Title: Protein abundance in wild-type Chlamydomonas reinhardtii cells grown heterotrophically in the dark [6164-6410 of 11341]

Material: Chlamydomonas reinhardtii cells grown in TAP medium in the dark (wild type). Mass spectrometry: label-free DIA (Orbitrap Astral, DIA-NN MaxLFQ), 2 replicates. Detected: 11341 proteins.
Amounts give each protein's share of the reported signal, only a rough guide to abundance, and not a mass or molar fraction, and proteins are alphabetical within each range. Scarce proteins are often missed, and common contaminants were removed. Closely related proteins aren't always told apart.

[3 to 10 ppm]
CHLRE_01g000450v5 Glycosyltransferase
CHLRE_01g001650v5 Uncharacterized protein
CHLRE_01g004124v5 TmcB/TmcC TPR repeats domain-containing protein
CHLRE_01g005900v5 ApaG domain-containing protein
CHLRE_01g008000v5 K Homology domain-containing protein
CHLRE_01g009250v5 DNA topoisomerase 2
CHLRE_01g013400v5 GPI transamidase component PIG-S
CHLRE_01g015550v5 HpcH/HpaI aldolase/citrate lyase domain-containing protein
CHLRE_01g017400v5 SGNH hydrolase-type esterase domain-containing protein
CHLRE_01g018200v5 PHD-type domain-containing protein
CHLRE_01g023250v5 SGNH hydrolase-type esterase domain-containing protein
CHLRE_01g031900v5 Protein kinase domain-containing protein
CHLRE_01g032050v5 Uncharacterized protein
CHLRE_01g032400v5 Uncharacterized protein
CHLRE_01g032800v5 Magnesium transporter
CHLRE_01g033300v5 Desiccation-related protein PCC13-62
CHLRE_01g035150v5 C3H1-type domain-containing protein
CHLRE_01g040050v5 thiamine diphosphokinase
CHLRE_01g041500v5 Uncharacterized protein
CHLRE_01g046324v5 Uncharacterized protein
CHLRE_01g048100v5 Uncharacterized protein
CHLRE_01g052300v5 E2F/DP family winged-helix DNA-binding domain-containing protein
CHLRE_01g054000v5 G-patch domain-containing protein
CHLRE_01g055412v5 Uncharacterized protein
CHLRE_01g055432v5 Uncharacterized protein
CHLRE_01g068742v5 R3H domain-containing protein
CHLRE_01g069107v5 Mitochondrial cytochrome c oxidase assembly protein PET191
CHLRE_02g074900v5 C2 domain-containing protein
CHLRE_02g076050v5 C2 domain-containing protein
CHLRE_02g077700v5 Rab-GAP TBC domain-containing protein
CHLRE_02g083354v5 Uncharacterized protein
CHLRE_02g083900v5 3'-5' exonuclease domain-containing protein
CHLRE_02g091750v5 CBM20 domain-containing protein
CHLRE_02g093975v5 Uncharacterized protein
CHLRE_02g095045v5 PHD-type domain-containing protein
CHLRE_02g095095v5 Pherophorin domain-containing protein
CHLRE_02g100300v5 1-phosphatidylinositol 4-kinase
CHLRE_02g101200v5 CRAL-TRIO domain-containing protein
CHLRE_02g102850v5 tubulin-glutamate carboxypeptidase
CHLRE_02g104450v5 Protein kinase domain-containing protein
CHLRE_02g113652v5 Uncharacterized protein
CHLRE_02g116850v5 SET domain-containing protein
CHLRE_02g143151v5 Gamma tubulin complex component C-terminal domain-containing protein
CHLRE_02g146550v5 DUF4346 domain-containing protein
CHLRE_03g149851v5 Uncharacterized protein
CHLRE_03g158200v5 Histone deacetylase domain-containing protein
CHLRE_03g158550v5 Uncharacterized protein
CHLRE_03g174250v5 Leucine-rich repeat-containing protein 51
CHLRE_03g179050v5 Uncharacterized protein
CHLRE_03g180600v5 5'-nucleotidase
CHLRE_03g183600v5 Uncharacterized protein
CHLRE_03g184100v5 HIRAN domain-containing protein
CHLRE_03g199500v5 Flagellar associated protein
CHLRE_03g201332v5 SET domain-containing protein
CHLRE_03g202550v5 EGF-like domain-containing protein
CHLRE_03g204900v5 Regulatory protein RecX
CHLRE_03g210849v5 Protein kinase domain-containing protein
CHLRE_04g214900v5 Uncharacterized protein
CHLRE_04g221000v5 protein-S-isoprenylcysteine alpha-carbonyl methylesterase
CHLRE_04g223150v5 RAP domain-containing protein
CHLRE_04g223700v5 Transcriptional regulator
CHLRE_04g223900v5 CASP C-terminal domain-containing protein
CHLRE_05g237350v5 Tudor domain-containing protein
CHLRE_05g239050v5 Methyltransferase type 12 domain-containing protein
CHLRE_05g239300v5 Uncharacterized protein
CHLRE_05g239450v5 Tyrosine specific protein phosphatases domain-containing protein
CHLRE_05g247300v5 Uncharacterized protein
CHLRE_06g254100v5 Pherophorin domain-containing protein
CHLRE_06g255250v5 Uncharacterized protein
CHLRE_06g258350v5 Uncharacterized protein
CHLRE_06g258400v5 Uncharacterized protein
CHLRE_06g263050v5 Uncharacterized protein
CHLRE_06g263550v5 Peroxiredoxin-like 2A
CHLRE_06g265900v5 5'-deoxynucleotidase
CHLRE_06g269300v5 DUF1365-domain-containing protein
CHLRE_06g278128v5 Chromo domain-containing protein
CHLRE_06g278143v5 NAD-dependent epimerase/dehydratase domain-containing protein
CHLRE_06g278152v5 Peptidase M11 gametolysin domain-containing protein
CHLRE_06g278194v5 Uncharacterized protein
CHLRE_06g278263v5 AB hydrolase-1 domain-containing protein
CHLRE_06g278700v5 Uncharacterized protein
CHLRE_06g295600v5 Uncharacterized protein
CHLRE_06g298700v5 Uncharacterized protein
CHLRE_06g307350v5 Arf-GAP domain-containing protein
CHLRE_06g307800v5 Apple domain-containing protein
CHLRE_06g310050v5 CAAX prenyl protease 2/Lysostaphin resistance protein A-like domain-containing protein
CHLRE_07g317150v5 Tyrosine specific protein phosphatases domain-containing protein
CHLRE_07g317750v5 Uncharacterized protein
CHLRE_07g319750v5 ATP-dependent RNA helicase
CHLRE_07g325754v5 Protein kinase domain-containing protein
CHLRE_07g326300v5 Uncharacterized protein
CHLRE_07g326500v5 VASt domain-containing protein
CHLRE_07g329300v5 Mechanosensitive ion channel MscS domain-containing protein
CHLRE_07g334550v5 Uncharacterized protein
CHLRE_07g336400v5 Uncharacterized protein
CHLRE_07g342800v5 2-oxoadipate dioxygenase/decarboxylase
CHLRE_07g349400v5 Uncharacterized protein
CHLRE_07g349850v5 Uncharacterized protein
CHLRE_08g358528v5 Cilia- and flagella-associated protein 157
CHLRE_08g364751v5 Pherophorin domain-containing protein
CHLRE_08g366050v5 Nudix hydrolase domain-containing protein
CHLRE_08g367800v5 Nudix hydrolase domain-containing protein
CHLRE_08g369250v5 Uncharacterized protein
CHLRE_08g373500v5 F-box domain-containing protein
CHLRE_08g376700v5 mRNA guanylyltransferase
CHLRE_08g378500v5 Uncharacterized protein
CHLRE_08g382900v5 Uncharacterized protein
CHLRE_08g384150v5 Uncharacterized protein
CHLRE_08g384700v5 Methyltransferase small domain-containing protein
CHLRE_09g388000v5 [RNA-polymerase]-subunit kinase
CHLRE_09g388356v5 Uncharacterized protein
CHLRE_09g388541v5 Uncharacterized protein
CHLRE_09g389300v5 U2A'/phosphoprotein 32 family A C-terminal domain-containing protein
CHLRE_09g401022v5 UDP-glucose 4-epimerase
CHLRE_09g403293v5 5-formyltetrahydrofolate cyclo-ligase
CHLRE_09g404350v5 Exportin-4
CHLRE_09g410500v5 Poly(A) RNA polymerase mitochondrial-like central palm domain-containing protein
CHLRE_09g411450v5 Protein kintoun
CHLRE_09g412550v5 Nucleotide-diphospho-sugar transferase domain-containing protein
CHLRE_09g415900v5 Sugar phosphate transporter domain-containing protein
CHLRE_09g416300v5 Nucleotide-diphospho-sugar transferase domain-containing protein
CHLRE_09g416450v5 Uncharacterized protein
CHLRE_10g425200v5 Prenylcysteine lyase domain-containing protein
CHLRE_10g426350v5 Beta-carotene isomerase D27-like C-terminal domain-containing protein
CHLRE_10g426950v5 Cytochrome P450
CHLRE_10g427000v5 Uncharacterized protein
CHLRE_10g428500v5 Fe2OG dioxygenase domain-containing protein
CHLRE_10g432200v5 S1 motif domain-containing protein
CHLRE_10g432750v5 Uncharacterized protein
CHLRE_10g434150v5 Uncharacterized protein
CHLRE_10g438500v5 Uncharacterized protein
CHLRE_10g454200v5 Uncharacterized protein
CHLRE_10g454700v5 Flagellar associated protein
CHLRE_10g458800v5 SRCR domain-containing protein
CHLRE_10g459950v5 Uncharacterized protein
CHLRE_10g462350v5 Protein kinase domain-containing protein
CHLRE_11g467747v5 Uncharacterized protein
CHLRE_11g468050v5 Uncharacterized protein
CHLRE_11g468850v5 Uncharacterized protein
CHLRE_11g469450v5 Uncharacterized protein
CHLRE_12g483800v5 Uncharacterized protein
CHLRE_12g484900v5 Uncharacterized protein
CHLRE_12g486209v5 J domain-containing protein
CHLRE_12g487500v5 Staygreen protein domain-containing protein
CHLRE_12g488000v5 Uncharacterized protein
CHLRE_12g488500v5 J domain-containing protein
CHLRE_12g497101v5 Ribonuclease M5 C-terminal domain-containing protein
CHLRE_12g497450v5 Flagellar associated protein
CHLRE_12g497650v5 Thymocyte nuclear protein 1
CHLRE_12g500600v5 Vacuolar ATPase assembly integral membrane protein VMA21 homolog
CHLRE_12g501403v5 EF-hand domain-containing protein
CHLRE_12g501550v5 Uncharacterized protein
CHLRE_12g507600v5 Uncharacterized protein
CHLRE_12g516550v5 Glycosyltransferase subfamily 4-like N-terminal domain-containing protein
CHLRE_12g517050v5 Uncharacterized protein
CHLRE_12g517300v5 SUN domain-containing protein
CHLRE_12g517451v5 Peptidase C14 caspase domain-containing protein
CHLRE_12g521000v5 Uncharacterized protein
CHLRE_12g521600v5 Endonuclease/exonuclease/phosphatase domain-containing protein
CHLRE_12g527750v5 Mr19,000 outer arm dynein light chain
CHLRE_12g530750v5 Uncharacterized protein
CHLRE_12g531200v5 Multicopper oxidase
CHLRE_12g539900v5 Dehydrogenase E1 component domain-containing protein
CHLRE_12g552600v5 Methyltransferase FkbM domain-containing protein
CHLRE_12g554300v5 Reticulon domain-containing protein
CHLRE_12g559300v5 Uncharacterized protein
CHLRE_12g561400v5 Uncharacterized protein
CHLRE_13g562800v5 EF-hand domain-containing protein
CHLRE_13g570150v5 DIRP domain-containing protein
CHLRE_13g572500v5 Damage-control phosphatase ARMT1-like metal-binding domain-containing protein
CHLRE_13g573500v5 Uncharacterized protein
CHLRE_13g574650v5 DRBM domain-containing protein
CHLRE_13g583150v5 BTB domain-containing protein
CHLRE_13g584750v5 Methyltransferase type 11 domain-containing protein
CHLRE_13g592400v5 Coilin tudor domain-containing protein
CHLRE_13g604000v5 Uncharacterized protein
CHLRE_13g604850v5 BRISC and BRCA1-A complex member 1
CHLRE_14g609202v5 EF-hand domain-containing protein
CHLRE_14g612150v5 Poly(A) RNA polymerase mitochondrial-like central palm domain-containing protein
CHLRE_14g612750v5 Lebercilin domain-containing protein
CHLRE_14g613250v5 Uncharacterized protein
CHLRE_14g618150v5 Uncharacterized protein
CHLRE_14g618550v5 SPARK domain-containing protein
CHLRE_14g624650v5 N-acetyltransferase domain-containing protein
CHLRE_14g625000v5 Stress-response A/B barrel domain-containing protein
CHLRE_14g626667v5 LYR motif-containing protein 2
CHLRE_14g628400v5 Threonyl/alanyl tRNA synthetase SAD domain-containing protein
CHLRE_14g630150v5 RING-type domain-containing protein
CHLRE_14g630200v5 Uncharacterized protein
CHLRE_14g630750v5 Protein kinase domain-containing protein
CHLRE_14g632501v5 SGNH hydrolase-type esterase domain-containing protein
CHLRE_14g633000v5 Sulfhydryl oxidase
CHLRE_15g640101v5 F-box/LRR-repeat protein 15-like leucin rich repeat domain-containing protein
CHLRE_15g640350v5 RAP domain-containing protein
CHLRE_15g640850v5 Uncharacterized protein
CHLRE_16g648700v5 ABC transporter domain-containing protein
CHLRE_16g650650v5 Uncharacterized protein
CHLRE_16g657700v5 Fe2OG dioxygenase domain-containing protein
CHLRE_16g660850v5 Uncharacterized protein
CHLRE_16g663650v5 Uncharacterized protein
CHLRE_16g663950v5 Fatty acid hydroxylase domain-containing protein
CHLRE_16g670500v5 Lon N-terminal domain-containing protein
CHLRE_16g681800v5 Uncharacterized protein
CHLRE_16g687406v5 Uncharacterized protein
CHLRE_16g689983v5 Cytochrome c synthesis 4 protein
CHLRE_16g690700v5 Nudix hydrolase domain-containing protein
CHLRE_17g696300v5 RING-type E3 ubiquitin transferase
CHLRE_17g697150v5 Protein NO VEIN C-terminal domain-containing protein
CHLRE_17g698100v5 PPPDE domain-containing protein
CHLRE_17g699500v5 Tubulin--tyrosine ligase-like protein 9
CHLRE_17g700800v5 Uncharacterized protein
CHLRE_17g711100v5 Bromo domain-containing protein
CHLRE_17g716600v5 Uncharacterized protein
CHLRE_17g718750v5 Uncharacterized protein
CHLRE_17g718900v5 EF-hand domain-containing protein
CHLRE_17g720700v5 Uncharacterized protein
CHLRE_17g722900v5 Uncharacterized protein
CHLRE_17g723200v5 Uncharacterized protein
CHLRE_17g724600v5 Rieske domain-containing protein
CHLRE_17g726900v5 Uncharacterized protein
CHLRE_17g729900v5 Uncharacterized protein
CHLRE_17g739450v5 Transcription factor CBF/NF-Y/archaeal histone domain-containing protein
CHLRE_17g740261v5 Uncharacterized protein
CHLRE_17g741800v5 Uncharacterized protein
CHLRE_17g742650v5 Uncharacterized protein
CHLRE_17g745447v5 Protein kinase domain-containing protein
CHLRE_17g745547v5 Pre-mRNA polyadenylation factor Fip1 domain-containing protein
CHLRE_17g747797v5 Mitochondrial carrier protein
CHLRE_18g748497v5 SAC domain-containing protein
CHLRE_19g750147v5 Uncharacterized protein
CHLRE_24g755847v5 Metallo-beta-lactamase domain-containing protein
Cre01.g024850_4532.1.p
Cre02.g116400_4532.1.p
Cre02.g141695_4532.1.p
Cre02.g800150_4532.1.p
Cre03.g152505_4532.1.p
Cre05.g247050_4532.1.p
Cre09.g402034_4532.1.p
Cre10.g423750_4532.1.p
Cre10.g435250_4532.1.p
Cre10.g801103_4532.1.p
Cre12.g507559_4532.1.p
Cre12.g553245_4532.1.p
Cre13.g801507_4532.1.p
Cre16.g686750_4532.1.p
MBB1 PsbB mRNA maturation factor Mbb1, chloroplastic
PGPP1 Phosphatidylglycerophosphate phosphatase 1, chloroplastic